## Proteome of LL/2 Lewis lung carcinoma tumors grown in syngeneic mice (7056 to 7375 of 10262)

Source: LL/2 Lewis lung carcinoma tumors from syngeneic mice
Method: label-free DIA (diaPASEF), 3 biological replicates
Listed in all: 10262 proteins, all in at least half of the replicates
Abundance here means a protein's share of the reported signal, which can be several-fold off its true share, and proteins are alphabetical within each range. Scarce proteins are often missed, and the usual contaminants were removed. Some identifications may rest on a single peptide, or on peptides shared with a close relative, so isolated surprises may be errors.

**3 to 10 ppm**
Abcc9 ATP-binding cassette sub-family C member 9
Abtb3 Ankyrin repeat- and BTB/POZ domain-containing protein 3
Acot4 Peroxisomal succinyl-coenzyme A thioesterase
Afap1l1 Actin filament-associated protein 1-like 1
Ahdc1 Transcription factor Gibbin
Alas1 5-aminolevulinate synthase, non-specific, mitochondrial
Aldh1a7 Aldehyde dehydrogenase, cytosolic 1
Ambra1 Activating molecule in BECN1-regulated autophagy protein 1
Amotl1 Angiomotin-like protein 1
Amz2 Archaemetzincin-2
Angptl6 Angiopoietin-related protein 6
Ap3m2 AP-3 complex subunit mu-2
Ap4b1 AP-4 complex subunit beta-1
Apba3 Amyloid-beta A4 precursor protein-binding family A member 3
Apcdd1 Protein APCDD1
Aph1b Gamma-secretase subunit APH-1B
Arb2a Cotranscriptional regulator ARB2A
Arhgap12 Rho GTPase-activating protein 12
Arid4b AT-rich interactive domain-containing protein 4B
Arl10 ADP-ribosylation factor-like protein 10
Arl11 ADP-ribosylation factor-like protein 11
Arrdc1 Arrestin domain-containing protein 1
Aspa Aspartoacylase
Asrgl1 Isoaspartyl peptidase/L-asparaginase
Aven Cell death regulator Aven
Azgp1 Zinc-alpha-2-glycoprotein
Bag4 BAG family molecular chaperone regulator 4
Bbs2 BBSome complex member BBS2
Bhlhe41 Class E basic helix-loop-helix protein 41
Bmp1 Bone morphogenetic protein 1
Borcs7 BLOC-1-related complex subunit 7
Brca1 Breast cancer type 1 susceptibility protein homolog
Bud23 18S rRNA (guanine-N(7))-methyltransferase
C8g Complement component C8 gamma chain
C9 Complement component C9
Cacfd1 Calcium channel flower homolog
Camkmt Calmodulin-lysine N-methyltransferase
Caskin2 Caskin-2
Ccdc117 Coiled-coil domain-containing protein 117
Ccdc137 Coiled-coil domain-containing protein 137
Ccdc61 Centrosomal protein CCDC61
Ccnd1 G1/S-specific cyclin-D1
Ccr5 C-C chemokine receptor type 5
Cd200r1 Cell surface glycoprotein CD200 receptor 1
Cd300lb CMRF35-like molecule 7
Cd300lf CMRF35-like molecule 1
Cd86 T-lymphocyte activation antigen CD86
Cdc42ep4 Cdc42 effector protein 4
Cdc42se1 CDC42 small effector protein 1
Cdk12 Cyclin-dependent kinase 12
Cdk19 Cyclin-dependent kinase 19
Cdk5rap2 CDK5 regulatory subunit-associated protein 2
Cep68 Centrosomal protein of 68 kDa
Chpt1 Cholinephosphotransferase 1
Ciao2a Cytosolic iron-sulfur assembly component 2A
Cic Protein capicua homolog
Clock Circadian locomoter output cycles protein kaput
Cnot4 CCR4-NOT transcription complex subunit 4
Coa8 Cytochrome c oxidase assembly factor 8
Coro2b Coronin-2B
Cplane2 Ciliogenesis and planar polarity effector 2
Cpn2 Carboxypeptidase N subunit 2
Crcp DNA-directed RNA polymerase III subunit RPC9
Cript Cysteine-rich PDZ-binding protein
Ctdsp2 Carboxy-terminal domain RNA polymerase II polypeptide A small phosphatase 2
Cx3cr1 CX3C chemokine receptor 1
Cxcl10 C-X-C motif chemokine 10
Dcaf6 DDB1- and CUL4-associated factor 6
Dctd Deoxycytidylate deaminase
Ddhd1 Phospholipase DDHD1
Ddx59 Probable ATP-dependent RNA helicase DDX59
Dennd1b DENN domain-containing protein 1B
Depdc5 GATOR1 complex protein DEPDC5
Desi2 Deubiquitinase DESI2
Dhdds Dehydrodolichyl diphosphate synthase complex subunit Dhdds
Dhx40 Probable ATP-dependent RNA helicase DHX40
Dnah12 Dynein axonemal heavy chain 12
Dnajb2 DnaJ homolog subfamily B member 2
Dnajc15 DnaJ homolog subfamily C member 15
Dnajc21 DnaJ homolog subfamily C member 21
Dpp4 Dipeptidyl peptidase 4
Ebag9 Receptor-binding cancer antigen expressed on SiSo cells
Edem2 ER degradation-enhancing alpha-mannosidase-like protein 2
Efnb1 Ephrin-B1
Ehbp1 EH domain-binding protein 1
Emp1 Epithelial membrane protein 1
Engase Cytosolic endo-beta-N-acetylglucosaminidase
Esco2 N-acetyltransferase ESCO2
Etv4 ETS translocation variant 4
Fancl E3 ubiquitin-protein ligase FANCL
Fars2 Phenylalanine--tRNA ligase, mitochondrial
Fgd2 FYVE, RhoGEF and PH domain-containing protein 2
Filip1 Filamin-A-interacting protein 1
Fkbpl FK506-binding protein-like
Fktn Ribitol-5-phosphate transferase FKTN
Flrt2 Leucine-rich repeat transmembrane protein FLRT2
Flywch1 FLYWCH-type zinc finger-containing protein 1
Fmo1 Flavin-containing monooxygenase 1
Foxj3 Forkhead box protein J3
Fras1 Extracellular matrix organizing protein FRAS1
Furin Furin
Gca Grancalcin
Gfod2 Glucose-fructose oxidoreductase domain-containing protein 2
Ggnbp2 Gametogenetin-binding protein 2
Gpatch1 G patch domain-containing protein 1
Gpr84 G-protein coupled receptor 84
Gskip GSK3B-interacting protein
Gstt2 Glutathione S-transferase theta-2
Gtpbp2 GTP-binding protein 2
Gzmb Granzyme B(G,H)
Gzmf Granzyme F
Gzmg Granzyme G
Hdac8 Histone deacetylase 8
Hebp2 Heme-binding protein 2
Hexim1 Protein HEXIM1
Hmgcr 3-hydroxy-3-methylglutaryl-coenzyme A reductase
Hook2 Protein Hook homolog 2
Hpdl 4-hydroxyphenylpyruvate dioxygenase-like protein
Ido1 Indoleamine 2,3-dioxygenase 1
Ifit2 Interferon-induced protein with tetratricopeptide repeats 2
Ighv3-6 Ig heavy chain V region 3-6
Il17ra Interleukin-17 receptor A
Il1r1 Interleukin-1 receptor type 1
Il4r Interleukin-4 receptor subunit alpha
Inpp5a Inositol polyphosphate-5-phosphatase A
Ip6k1 Inositol hexakisphosphate kinase 1
Irak1 Interleukin-1 receptor-associated kinase 1
Itpripl1 Inositol 1,4,5-trisphosphate receptor-interacting protein-like 1
Josd2 Josephin-2
Jun Transcription factor Jun
Kalrn Kalirin
Kansl2 KAT8 regulatory NSL complex subunit 2
Kansl3 KAT8 regulatory NSL complex subunit 3
Katnb1 Katanin p80 WD40 repeat-containing subunit B1
Kdm2b Lysine-specific demethylase 2B
Kif18a Kinesin-like protein KIF18A
Klf6 Krueppel-like factor 6
Klhl25 Kelch-like protein 25
Klra4 Killer cell lectin-like receptor 4
Knl1 Outer kinetochore KNL1 complex subunit KNL1
Knop1 Lysine-rich nucleolar protein 1
Large1 Xylosyl- and glucuronyltransferase LARGE1
Ldb1 LIM domain-binding protein 1
Limk2 LIM domain kinase 2
Lmtk2 Serine/threonine-protein kinase LMTK2
Lrp10 Low-density lipoprotein receptor-related protein 10
Lrrc1 Leucine-rich repeat-containing protein 1
Lrrk2 Leucine-rich repeat serine/threonine-protein kinase 2
Lrsam1 E3 ubiquitin-protein ligase LRSAM1
Lsm10 U7 snRNA-associated Sm-like protein LSm10
Lsm11 U7 snRNA-associated Sm-like protein LSm11
Lyst Lysosomal-trafficking regulator
Lzts2 Leucine zipper putative tumor suppressor 2
Maco1 Macoilin
Macroh2a2 Core histone macro-H2A.2
Map3k3 Mitogen-activated protein kinase kinase kinase 3
Map4k1 Mitogen-activated protein kinase kinase kinase kinase 1
Mapk1ip1l MAPK-interacting and spindle-stabilizing protein-like
Mcrs1 Microspherule protein 1
Mea1 Male-enhanced antigen 1
Mettl2 tRNA N(3)-cytidine methyltransferase METTL2
Mettl8 tRNA N(3)-cytidine methyltransferase METTL8, mitochondrial
Mfsd3 Major facilitator superfamily domain-containing protein 3
Micall1 MICAL-like protein 1
Midn Midnolin
Mkrn2 E3 ubiquitin-protein ligase makorin-2
Mnd1 Meiotic nuclear division protein 1 homolog
Mpv17l2 Mpv17-like protein 2
Mrm2 rRNA methyltransferase 2, mitochondrial
Mrpl33 Large ribosomal subunit protein bL33m
Mrtfb Myocardin-related transcription factor B
Msrb3 Methionine-R-sulfoxide reductase B3, mitochondrial
Mtrr Methionine synthase reductase
Mtss1 Protein MTSS 1
Mttp Microsomal triglyceride transfer protein large subunit
Myc Myc proto-oncogene protein
Myct1 Myc target protein 1
Mzb1 Marginal zone B- and B1-cell-specific protein
Naprt Nicotinate phosphoribosyltransferase
Natd1 Protein NATD1
Ncoa3 Nuclear receptor coactivator 3
Nefh Neurofilament heavy polypeptide
Nfatc4 Nuclear factor of activated T-cells, cytoplasmic 4
Nhsl3 NHS-like protein 3
Nlrp3 NACHT, LRR and PYD domains-containing protein 3
Nopchap1 NOP protein chaperone 1
Nprl3 GATOR1 complex protein NPRL3
Nr2c2 Nuclear receptor subfamily 2 group C member 2
Nr5a1 Steroidogenic factor 1
Ntaq1 Protein N-terminal glutamine amidohydrolase
Nudt14 Uridine diphosphate glucose pyrophosphatase NUDT14
Oas2 2'-5'-oligoadenylate synthase 2
Oplah 5-oxoprolinase
P01674 Ig kappa chain V-III region PC 2154
P18525 Ig heavy chain V region 5-84
Pax1/Pax9 Paired box protein Pax-1
Pax6 Paired box protein Pax-6
Pcgf2 Polycomb group RING finger protein 2
Pctp Phosphatidylcholine transfer protein
Pdcd1lg2 Programmed cell death 1 ligand 2
Pdcd7 Programmed cell death protein 7
Pet100 Protein PET100 homolog, mitochondrial
Pex2 Peroxisome biogenesis factor 2
Pfkfb1 6-phosphofructo-2-kinase/fructose-2,6-bisphosphatase 1
Phyhd1 Phytanoyl-CoA dioxygenase domain-containing protein 1
Pigm GPI alpha-1,4-mannosyltransferase I, catalytic subunit
Pkig cAMP-dependent protein kinase inhibitor gamma
Pkp4 Plakophilin-4
Plcb1 1-phosphatidylinositol 4,5-bisphosphate phosphodiesterase beta-1
Plekhb2 Pleckstrin homology domain-containing family B member 2
Plekhm2 Pleckstrin homology domain-containing family M member 2
Pls1 Plastin-1
Plxna3 Plexin-A3
Podxl Podocalyxin
Polk DNA polymerase kappa
Polr3h DNA-directed RNA polymerase III subunit RPC8
Pomp Proteasome maturation protein
Ppp1r2 Protein phosphatase inhibitor 2
Prepl Prolyl endopeptidase-like
Prkg1 cGMP-dependent protein kinase 1
Prkx cAMP-dependent protein kinase catalytic subunit PRKX
Prmt6 Protein arginine N-methyltransferase 6
Ptp4a1 Protein tyrosine phosphatase type IVA 1
Ptpn21 Tyrosine-protein phosphatase non-receptor type 21
Ptpn7 Tyrosine-protein phosphatase non-receptor type 7
Pyroxd1 Pyridine nucleotide-disulfide oxidoreductase domain-containing protein 1
Q8R092 Protein C1orf43 homolog
Q91WE4 UPF0729 protein C18orf32 homolog
Rab2b Ras-related protein Rab-2B
Rab30 Ras-related protein Rab-30
Rac3 Ras-related C3 botulinum toxin substrate 3
Rarb Retinoic acid receptor beta
Rbm12b1 RNA-binding protein 12B-A
Rbm43 RNA-binding protein 43
Repin1 DNA-binding protein REPIN1
Rgl2 Ral guanine nucleotide dissociation stimulator-like 2
Rgs14 Regulator of G-protein signaling 14
Rhbdf1 Inactive rhomboid protein 1
Rhod Rho-related GTP-binding protein RhoD
Rhoh Rho-related GTP-binding protein RhoH
Rmdn2 Regulator of microtubule dynamics protein 2
Rnd3 Rho-related GTP-binding protein RhoE
Rnf130 E3 ubiquitin-protein ligase RNF130
Rnf181 E3 ubiquitin-protein ligase RNF181
Rnf185 E3 ubiquitin-protein ligase RNF185
Rpl22l1 Ribosomal protein eL22-like 1
Rps6ka5 Ribosomal protein S6 kinase alpha-5
Rreb1 Ras-responsive element-binding protein 1
Rtf2 Replication termination factor 2
Saysd1 SAYSvFN domain-containing protein 1
Scimp SLP adapter and CSK-interacting membrane protein
Sdhaf1 Succinate dehydrogenase assembly factor 1, mitochondrial
Sdhaf2 Succinate dehydrogenase assembly factor 2, mitochondrial
Septin5 Septin-5
Sergef Secretion-regulating guanine nucleotide exchange factor
Sgk3 Serine/threonine-protein kinase Sgk3
Sgo1 Shugoshin 1
Sharpin Sharpin
Sipa1l3 Signal-induced proliferation-associated 1-like protein 3
Sirt1 NAD-dependent protein deacetylase sirtuin-1
Sirt7 NAD-dependent protein deacetylase sirtuin-7
Slc11a1 Natural resistance-associated macrophage protein 1
Slc15a3 Solute carrier family 15 member 3
Slc20a1 Sodium-dependent phosphate transporter 1
Slc22a23 Solute carrier family 22 member 23
Slc25a32 Solute carrier family 25 member 32
Slc37a3 Sugar phosphate exchanger 3
Slc38a9 Neutral amino acid transporter 9
Slc39a3 Zinc transporter ZIP3
Snx21 Sorting nexin-21
Sort1 Sortilin
Sos2 Son of sevenless homolog 2
Sparcl1 SPARC-like protein 1
Spice1 Spindle and centriole-associated protein 1
Spred2 Sprouty-related, EVH1 domain-containing protein 2
Spty2d1 Protein SPT2 homolog
Ssh1 Protein phosphatase Slingshot homolog 1
St14 Suppressor of tumorigenicity 14 protein homolog
St3gal6 Type 2 lactosamine alpha-2,3-sialyltransferase
Stab2 Stabilin-2
Taf1d TATA box-binding protein-associated factor RNA polymerase I subunit D
Tanc2 Protein TANC2
Tango2 Transport and Golgi organization 2 homolog
Tbc1d25 TBC1 domain family member 25
Tdrd6 Tudor domain-containing protein 6
Tfb2m Dimethyladenosine transferase 2, mitochondrial
Tfpt TCF3 fusion partner homolog
Tgfb3 Transforming growth factor beta-3 proprotein
Tgif2 Homeobox protein TGIF2
Thap4 Peroxynitrite isomerase THAP4
Them4 Acyl-coenzyme A thioesterase THEM4
Tifab TRAF-interacting protein with FHA domain-containing protein B
Timp1 Metalloproteinase inhibitor 1
Timp3 Metalloproteinase inhibitor 3
Tlr8 Toll-like receptor 8
Tmcc1 Transmembrane and coiled-coil domains protein 1
Tmem120b Transmembrane protein 120B
Tmem220 Transmembrane protein 220
Tmem88 Transmembrane protein 88
Tmtc4 Protein O-mannosyl-transferase TMTC4
Tppp3 Tubulin polymerization-promoting protein family member 3
Trub2 Pseudouridylate synthase TRUB2, mitochondrial
Tsen15 tRNA-splicing endonuclease subunit Sen15
Tsen54 tRNA-splicing endonuclease subunit Sen54
Tssc4 U5 small nuclear ribonucleoprotein TSSC4
Ttc33 Tetratricopeptide repeat protein 33
Ubxn2b UBX domain-containing protein 2B
Ung Uracil-DNA glycosylase
Uqcc5 Ubiquinol-cytochrome c reductase complex assembly factor 5
Vmac Vimentin-type intermediate filament-associated coiled-coil protein
Vps13b Intermembrane lipid transfer protein VPS13B
Wdfy4 WD repeat- and FYVE domain-containing protein 4
Wwc2 Protein WWC2
Zbtb20 Zinc finger and BTB domain-containing protein 20
Zcchc10 Zinc finger CCHC domain-containing protein 10
Zeb1 Zinc finger E-box-binding homeobox 1
Zgpat Zinc finger CCCH-type with G patch domain-containing protein
Zmym3 Zinc finger MYM-type protein 3
Znf431 Zinc finger protein 431
Znf692 Zinc finger protein 692